Title: Hemoglobin subunit alpha (HBA1), Macaca mulatta

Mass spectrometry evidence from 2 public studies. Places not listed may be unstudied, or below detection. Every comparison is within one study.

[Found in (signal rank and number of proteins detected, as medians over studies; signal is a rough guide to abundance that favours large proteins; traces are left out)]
  spleen — #4 of 6400 (1 study)
  adrenal gland — #6 of 7100 (1 study)
  facial skin — #8 of 3400 (1 study)
  entorhinal cortex — #11 of 1300 (1 study)
  lung — #35 of 6200 (1 study)
  femoral vein — #32 of 3300 (1 study)
  carotid artery — #63 of 4500 (1 study)
  dorsolateral prefrontal cortex — #66 of 1100 (1 study)
  aortic arch — #250 of 4800 (1 study)
  pituitary gland — #340 of 7200 (1 study)
  thymus — #440 of 6800 (1 study)
  heart — #330 of 3300 (1 study)
  ovary — #950 of 4400 (1 study)

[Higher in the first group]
  ovary of female rhesus macaques; elderly (23-27 years) vs juvenile (3 years): 18× (n=4)